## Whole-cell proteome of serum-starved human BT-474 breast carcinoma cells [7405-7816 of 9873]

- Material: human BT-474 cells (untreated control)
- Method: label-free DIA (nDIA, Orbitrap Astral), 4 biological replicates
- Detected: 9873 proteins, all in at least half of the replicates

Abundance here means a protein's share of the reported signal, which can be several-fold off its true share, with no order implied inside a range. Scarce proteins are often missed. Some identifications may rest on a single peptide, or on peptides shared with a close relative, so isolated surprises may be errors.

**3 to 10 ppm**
- ABCC10
- ABCD4
- ABHD13
- ABHD17A
- ABHD17B
- ABTB2
- ADGRG6
- AFF1
- AIG1
- AMN1
- AMPD3
- ANKIB1
- ANKRD12
- ANO1
- ANO8
- ANTKMT
- ANTXR2
- APBB1
- APH1A
- AR
- ARHGAP26
- ARHGAP39
- ARHGEF26
- ARID3A
- ARID3B
- ARID4A
- ARMC5
- ARMCX5
- ARSB
- ATP11A
- B2M
- B3GALNT1
- B3GLCT
- B4GALT5
- BCAS4
- BCL9
- BDP1
- BICDL2
- BLZF1
- BOK
- BTBD9
- BTD
- C1orf43
- C4orf33
- CAPN13
- CARD10
- CCDC186
- CD99L2
- CDC25B
- CDCA7L
- CDIN1
- CDK18
- CENATAC
- CENPK
- CENPO
- CENPT
- CENPV
- CEP20
- CEP350
- CEP57
- CEP72
- CFAP410
- CHST14
- CKS2
- CLK2
- CLK4
- CLSTN1
- CMIP
- CNNM2
- COL5A1
- CPQ
- CPTP
- CRACD
- CRELD1
- CSGALNACT2
- CTDNEP1
- CYREN
- DCAF4
- DENND2B
- DENND2C
- DENND6A
- DGKQ
- DNAJC12
- DNAJC14
- DNAL1
- DOCK4
- DOT1L
- DTWD1
- DTWD2
- DTX3
- DUSP23
- DUSP4
- DXO
- DYRK1B
- EDEM2
- EFS
- EHBP1L1
- EIF2AK1
- EIF2AK3
- ELK1
- ELOVL7
- EMC9
- ENTR1
- EPHB1
- ESCO2
- EXO1
- EXPH5
- EXTL2
- F10
- FAM110B
- FAM171A2
- FAM174B
- FAM222B
- FAM89B
- FANCA
- FANCG
- FBXO2
- FBXO5
- FBXW8
- FERRY3
- FOXRED2
- GAB1
- GABPB2
- GALNT11
- GANC
- GCH1
- GFOD1
- GLI3
- GLMP
- GNB4
- GOLGA6L6/GOLGA6L22
- GPAT3
- GPATCH2
- GPN2
- GRAMD2A
- GRIP1
- GTPBP2
- GZF1
- H1-6
- HDAC8
- HENMT1
- HOMEZ
- HOXC11
- HYCC2
- ICE1
- IL1R1
- ING5
- INO80E
- IP6K1
- IRS2
- ITPRIP
- KANSL2
- KAT2B
- KAZN
- KBTBD11
- KCNAB2
- KCTD1
- KCTD18
- KCTD21
- KCTD5
- KLF16
- KLF3
- KLHDC2
- KLHDC3
- KLHL25
- KLHL7
- KMT5C
- KXD1
- LAMA3
- LARGE1
- LHFPL2
- LIAT1
- LIMK1
- LNX2
- LONRF2
- LRP1
- LRP10
- LRRC7
- LYRM1
- MAF1
- MANBAL
- MANEA
- MANEAL
- MAP1A
- MAP3K1
- MAP3K11
- MARCHF6
- MARVELD3
- MAT1A
- MBTPS1
- MCM10
- MCM8
- MED21
- METTL8
- MFAP3
- MFNG
- MFSD3
- MIB2
- MKRN1
- MLXIP
- MOCOS
- MPDZ
- MRS2
- MSANTD2
- MTSS2
- MTUS1
- MUTYH
- MYSM1
- NADK
- NCKAP5L
- NCOA7
- NEIL2
- NEK1
- NEK3
- NIBAN1
- NLRC3
- NME2P1
- NOVA1
- NUS1
- OBI1
- OTUB2
- OXLD1
- P2RY2
- P3H2
- PACC1
- PAGR1
- PBLD
- PCGF5
- PCNX3
- PDCD7
- PET117
- PGS1
- PHACTR2
- PHF12
- PIAS3
- PIGN
- PIGQ
- PIGX
- PIK3IP1
- PKNOX1
- PLCB1
- PLEKHA1
- PLSCR1
- PLXNA3
- PLXNA4
- POC1A
- POC5
- POLD4
- POLK
- POLQ
- POLR3K
- POSTN
- PPP1R35
- PPP1R3F
- PPTC7
- PRDM11
- PRKX
- PRND
- PSMB8
- PTAR1
- PTK2B
- PTP4A1
- PTPN14
- PTPN18
- PTTG1
- PTTG1IP
- PUS10
- PWWP3A
- R3HDM2
- RAB27A
- RAB28
- RAB3A
- RASA3
- RASEF
- RBM18
- RBM41
- RC3H2
- RCOR2
- RFTN1
- RGS12
- RHBDD1
- RIN3
- RIOK2
- RIT1
- RMDN2
- RNF111
- RNF113B
- RNF34
- RNF7
- RNFT1
- RORA
- RPS6KC1
- RYBP
- SACS
- SAP30L
- SDC2
- SDCBP2
- SENP6
- SENP7
- SERINC3
- SERINC5
- SETD6
- SGK3
- SGMS1
- SIDT1
- SIRT7
- SLC11A2
- SLC17A5
- SLC19A1
- SLC20A2
- SLC26A6
- SLC29A2
- SLC35E2B
- SLC36A1
- SLC38A7
- SLC41A3
- SLC9A6
- SLITRK6
- SMARCA1
- SMIM19
- SMIM26
- SMPD2
- SMPDL3A
- SNAPC4
- SNX11
- SOCS6
- SORBS1
- SOS2
- SP2
- SPATA2
- SPIRE1
- SPRYD3
- SREBF2
- SREK1IP1
- SRGAP1
- SSH2
- STARD5
- STRADA
- SUSD6
- TADA2A
- TAF1C
- TAF5L
- TARBP1
- TBC1D16
- TBKBP1
- TBX2
- TCEA3
- TCTN3
- TDG
- TECPR1
- TERF1
- TFAP4
- TGM7
- TIAM1
- TIGD2
- TIMM17A
- TMEM102
- TMEM184A
- TMEM248
- TMEM63C
- TMPRSS13
- TMTC4
- TNFAIP2
- TNFRSF10A
- TPCN1
- TPK1
- TRAM2
- TREX1
- TRIB3
- TRIM38
- TSC22D2
- TTC3
- TTC33
- TTC39B
- TUBA8
- TVP23B
- TXNL4B
- TYW3
- ULBP2
- UNC93B1
- UPP1
- USP1
- USP37
- UVSSA
- VKORC1
- WASF3
- WDSUB1
- WFIKKN1
- WWOX
- WWTR1
- YJU2B
- ZBTB14
- ZBTB4
- ZBTB7B
- ZBTB9
- ZC3H12D
- ZCWPW1
- ZFP62
- ZFP64
- ZNF106
- ZNF136
- ZNF267
- ZNF417
- ZNF507
- ZNF524
- ZNF562
- ZNF704
- ZNF740
- ZNF75CP
- ZNF770
- ZNF93
- ZNHIT3